== LOC100383931 (Dynamin-related protein 3A), Zea mays [A0A1D6N309] ==

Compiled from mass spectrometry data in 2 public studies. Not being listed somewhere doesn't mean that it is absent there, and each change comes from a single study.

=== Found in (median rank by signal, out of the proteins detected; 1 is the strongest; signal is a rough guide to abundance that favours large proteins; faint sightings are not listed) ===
  root  rank 1200 of 2100 (1 study)

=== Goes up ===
  PEG osmotic stress vs control in tolerant line [leaves of popcorn maize seedlings of the osmotic-tolerant inbred line 1824-2]: quantified only in Tolerant PEG (n=3)
  PEG osmotic stress vs control in sensitive line [leaves of popcorn maize seedlings of the osmotic-sensitive inbred line 1877-3]: quantified only in Sensitive PEG (n=3)